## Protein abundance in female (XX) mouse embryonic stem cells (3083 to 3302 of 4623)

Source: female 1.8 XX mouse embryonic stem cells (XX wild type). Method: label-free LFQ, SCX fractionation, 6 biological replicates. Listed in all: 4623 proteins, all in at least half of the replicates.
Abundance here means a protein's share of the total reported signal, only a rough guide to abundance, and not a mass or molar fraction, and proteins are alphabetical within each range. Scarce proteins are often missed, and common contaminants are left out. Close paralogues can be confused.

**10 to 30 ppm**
gene_name	description
Acaa2	3-ketoacyl-CoA thiolase, mitochondrial
Adam10	Disintegrin and metalloproteinase domain-containing protein 10
Aen	Apoptosis-enhancing nuclease
Ahsa2	Activator of 90 kDa heat shock protein ATPase homolog 2
Ak4	Adenylate kinase 4, mitochondrial
Arhgap5	Rho GTPase-activating protein 5
Bag4	BAG family molecular chaperone regulator 4
Bcl2l13	Bcl-2-like protein 13
Carmil1	F-actin-uncapping protein LRRC16A
Cdk5	Cyclin-dependent kinase 5
Cdk6	Cyclin-dependent kinase 6
Cirbp	Cold-inducible RNA-binding protein
Cog3	Conserved oligomeric Golgi complex subunit 3
Dnajc24	DnaJ homolog subfamily C member 24
Dock7	Dedicator of cytokinesis protein 7
Dvl2	Segment polarity protein dishevelled homolog DVL-2
E2f4	Transcription factor E2F4
Ep400	E1A-binding protein p400
Eps15	Epidermal growth factor receptor substrate 15
Fam107b	Protein FAM107B
Fdft1	Squalene synthase
Gadd45gip1	Large ribosomal subunit protein mL64
Gins1	DNA replication complex GINS protein PSF1
Glmn	Glomulin
Gnai3	Guanine nucleotide-binding protein G(i) subunit alpha-3
Gspt2	Eukaryotic peptide chain release factor GTP-binding subunit ERF3B
Gtf3c2	General transcription factor 3C polypeptide 2
Hagh	Hydroxyacylglutathione hydrolase, mitochondrial
Hint2	Adenosine 5'-monophosphoramidase HINT2
Ints8	Integrator complex subunit 8
Irf2bp2	Interferon regulatory factor 2-binding protein 2
Jmjd6	Bifunctional arginine demethylase and lysyl-hydroxylase JMJD6
Kank4	KN motif and ankyrin repeat domain-containing protein 4
L2hgdh	L-2-hydroxyglutarate dehydrogenase, mitochondrial
Lamtor2	Ragulator complex protein LAMTOR2
Lemd2	LEM domain-containing protein 2
Lias	Lipoyl synthase, mitochondrial
Map3k4	Mitogen-activated protein kinase kinase kinase 4
Mrpl41	Large ribosomal subunit protein mL41
Mrpl53	Large ribosomal subunit protein mL53
Mrpl9	Large ribosomal subunit protein bL9m
Msmo1	Methylsterol monooxygenase 1
Mtmr7	Phosphatidylinositol-3-phosphate phosphatase MTMR7
Naa16	N-alpha-acetyltransferase 16, NatA auxiliary subunit
Naa30	N-alpha-acetyltransferase 30
Ncapd3	Condensin-2 complex subunit D3
Ndrg3	Protein NDRG3
Ndufb4	NADH dehydrogenase [ubiquinone] 1 beta subcomplex subunit 4
Ndufb8	NADH dehydrogenase [ubiquinone] 1 beta subcomplex subunit 8, mitochondrial
Niban1	Protein Niban 1
Nqo2	Ribosyldihydronicotinamide dehydrogenase [quinone]
Odf2	Outer dense fiber protein 2
Ooep	Oocyte-expressed protein homolog
Pakap	PALM2-AKAP2 fusion protein
Pcf11	Pre-mRNA cleavage complex 2 protein Pcf11
Pisd	Phosphatidylserine decarboxylase proenzyme, mitochondrial
Plekhg3	Pleckstrin homology domain-containing family G member 3
Polr1h	DNA-directed RNA polymerase I subunit RPA12
Prkab1	5'-AMP-activated protein kinase subunit beta-1
Rad51	DNA repair protein RAD51 homolog 1
Rbm42	RNA-binding protein 42
Rrn3	RNA polymerase I-specific transcription initiation factor RRN3
Stam2	Signal transducing adapter molecule 2
Taf4	TATA-box binding protein associated factor 4
Taf5	Transcription initiation factor TFIID subunit 5
Tfpi	Tissue factor pathway inhibitor
Tmx1	Thioredoxin-related transmembrane protein 1
Usp34	Ubiquitin carboxyl-terminal hydrolase 34
Wac	WW domain-containing adapter protein with coiled-coil
Wdr6	tRNA (34-2'-O)-methyltransferase regulator WDR6

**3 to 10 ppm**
gene	protein_name
Abcc4	ATP-binding cassette sub-family C member 4
Abr	Active breakpoint cluster region-related protein
Acad11	Acyl-CoA dehydrogenase family member 11
Actr10	Actin-related protein 10
Actr8	Actin-related protein 8
Adar	Double-stranded RNA-specific adenosine deaminase
Amacr	Alpha-methylacyl-CoA racemase
Apmap	Adipocyte plasma membrane-associated protein
Arfgap2	ADP-ribosylation factor GTPase-activating protein 2
Arhgef18	Rho guanine nucleotide exchange factor 18
Arl1	ADP-ribosylation factor-like protein 1
Armc1	Armadillo repeat-containing protein 1
Atg2b	Autophagy-related protein 2 homolog B
Baiap2	BAR/IMD domain-containing adapter protein 2
Baz1a	Bromodomain adjacent to zinc finger domain protein 1A
Bdh1	D-beta-hydroxybutyrate dehydrogenase, mitochondrial
Brcc3	Lys-63-specific deubiquitinase BRCC36
Brd1	Bromodomain-containing protein 1
Caap1	Caspase activity and apoptosis inhibitor 1
Ccdc22	Coiled-coil domain-containing protein 22
Cdc20	Cell division cycle protein 20 homolog
Cdca5	Sororin
Cdk5rap3	CDK5 regulatory subunit-associated protein 3
Cfap36	Cilia- and flagella-associated protein 36
Chka	Choline kinase alpha
Chm	Rab proteins geranylgeranyltransferase component A 1
Ciao2b	Cytosolic iron-sulfur assembly component 2B
Cnnm2	Metal transporter CNNM2
Cog2	Conserved oligomeric Golgi complex subunit 2
Coro7	Coronin-7
Custos	Protein CUSTOS
Dctd	Deoxycytidylate deaminase
Dcun1d1	DCN1-like protein 1
Dhx16	Pre-mRNA-splicing factor ATP-dependent RNA helicase DHX16
Diablo	Diablo IAP-binding mitochondrial protein
Dis3l2	DIS3-like exonuclease 2
Dnajc15	DnaJ homolog subfamily C member 15
Dock11	Dedicator of cytokinesis protein 11
Dph1	2-(3-amino-3-carboxypropyl)histidine synthase subunit 1
Dusp12	Dual specificity protein phosphatase 12
Efcab3	EF-hand calcium binding domain 3
Eif1ad	Probable RNA-binding protein EIF1AD
Eppk1	Epiplakin
Ercc3	General transcription and DNA repair factor IIH helicase/translocase subunit XPB
Exoc7	Exocyst complex component 7
Fcho2	F-BAR domain only protein 2
Fgf8/Fgf17	Fibroblast growth factor 8
Fis1	Mitochondrial fission 1 protein
Fnbp1	Formin-binding protein 1
Fnbp1l	Formin-binding protein 1-like
Glb1	Beta-galactosidase
Gm2a	Ganglioside GM2 activator
Gmnn	Geminin
Golph3l	Golgi phosphoprotein 3-like
Gpatch4	G patch domain-containing protein 4
Gtsf1l	Gametocyte-specific factor 1-like
Hibch	3-hydroxyisobutyryl-CoA hydrolase, mitochondrial
Hikeshi	Protein Hikeshi
Hook2	Protein Hook homolog 2
Iqcb1	IQ calmodulin-binding motif-containing protein 1
Iscu	Iron-sulfur cluster assembly enzyme ISCU
Katna1	Katanin p60 ATPase-containing subunit A1
Khdc3	KH domain-containing protein 3
Klc2	Kinesin light chain 2
Klf4	Krueppel-like factor 4
Kmt2b	Histone-lysine N-methyltransferase 2B
Kyat3	Kynurenine--oxoglutarate transaminase 3
L3mbtl2	Lethal(3)malignant brain tumor-like protein 2
Lancl2	LanC-like protein 2
Lefty1	Left-right determination factor 1
Lum	Lumican
Maged2	Melanoma-associated antigen D1
Mapre2	Microtubule-associated protein RP/EB family member 2
Mdk	Midkine
Mecr	Enoyl-[acyl-carrier-protein] reductase, mitochondrial
Med4	Mediator of RNA polymerase II transcription subunit 4
Mia3	Transport and Golgi organization protein 1 homolog
Mios	GATOR2 complex protein MIOS
Mkrn2	E3 ubiquitin-protein ligase makorin-2
Mnd1	Meiotic nuclear division protein 1 homolog
Mocs3	Adenylyltransferase and sulfurtransferase MOCS3
Mogs	Mannosyl-oligosaccharide glucosidase
Mpp7	MAGUK p55 subfamily member 7
Mrpl20	Large ribosomal subunit protein bL20m
Mrpl27	Large ribosomal subunit protein bL27m
Mrpl3	Large ribosomal subunit protein uL3m
Mrpl50	Large ribosomal subunit protein mL50
Nck1	SH2/SH3 adapter protein Nck1
Ndufa7	NADH dehydrogenase [ubiquinone] 1 alpha subcomplex subunit 7
Nelfe	Negative elongation factor E
Nfrkb	Nuclear factor related to kappa-B-binding protein
Nudt16l1	Tudor-interacting repair regulator protein
Osbpl11	Oxysterol-binding protein-related protein 11
Osbpl9	Oxysterol-binding protein-related protein 9
Pafah1b2	Platelet-activating factor acetylhydrolase IB subunit alpha2
Paip1	Polyadenylate-binding protein-interacting protein 1
Patl1	Protein PAT1 homolog 1
Pex14	Peroxisomal membrane protein PEX14
Plin2	Perilipin-2
Pole	DNA polymerase epsilon catalytic subunit A
Pole3	DNA polymerase epsilon subunit 3
Polr3f	DNA-directed RNA polymerase III subunit RPC6
Prkci	Protein kinase C iota type
Prpf39	Pre-mRNA-processing factor 39
Pum2	Pumilio homolog 2
Rab35	Ras-related protein Rab-35
Rab5a	Ras-related protein Rab-5A
Rad51ap1	RAD51-associated protein 1
Rap1gds1	Rap1 GTPase-GDP dissociation stimulator 1
Rap2c	Ras-related protein Rap-2c
Rbm22	Pre-mRNA-splicing factor RBM22
Rest	RE1-silencing transcription factor
Rnf113a1	Ring finger protein 113A1
Rock1	Rho-associated protein kinase 1
Rprd2	Regulation of nuclear pre-mRNA domain-containing protein 2
Rwdd4	RWD domain-containing protein 4
Sco1	Protein SCO1 homolog, mitochondrial
Sfswap	Splicing factor, suppressor of white-apricot homolog
Sh3bp4	SH3 domain-binding protein 4
Shq1	Protein SHQ1 homolog
Slc39a10	Zinc transporter ZIP10
Slc7a6os	Probable RNA polymerase II nuclear localization protein SLC7A6OS
Slirp	SRA stem-loop-interacting RNA-binding protein, mitochondrial
Smad4	Mothers against decapentaplegic homolog 4
Smc5	Structural maintenance of chromosomes protein 5
Smc6	Structural maintenance of chromosomes protein 6
Spats2	Spermatogenesis-associated serine-rich protein 2
Spout1	28S rRNA (uridine-N(3))-methyltransferase
Spryd4	SPRY domain-containing protein 4
Sulf2	Extracellular sulfatase Sulf-2
Syf2	Pre-mRNA-splicing factor SYF2
Tab3	TGF-beta-activated kinase 1 and MAP3K7-binding protein 3
Tbce	Tubulin-specific chaperone E
Tdrd3	Tudor domain-containing protein 3
Tm9sf5	Transmembrane 9 superfamily member
Tmed5	Transmembrane emp24 domain-containing protein 5
Tmem33	Transmembrane protein 33
Trappc8	
Triml2	Tripartite motif family-like 2
Ttc33	Tetratricopeptide repeat protein 33
Tulp3	Tubby-related protein 3
Uqcc2	Ubiquinol-cytochrome c reductase complex assembly factor 2
Usf1	Upstream stimulatory factor 1
Usp8	Ubiquitin carboxyl-terminal hydrolase 8
Wdr26	WD repeat-containing protein 26
Zc3h13	Zinc finger CCCH domain-containing protein 13
Zc3h4	Zinc finger CCCH domain-containing protein 4
Zc3h7b	Zinc finger CCCH type containing 7B
Zcchc10	Zinc finger CCHC domain-containing protein 10
Zfp809	Zinc finger protein 809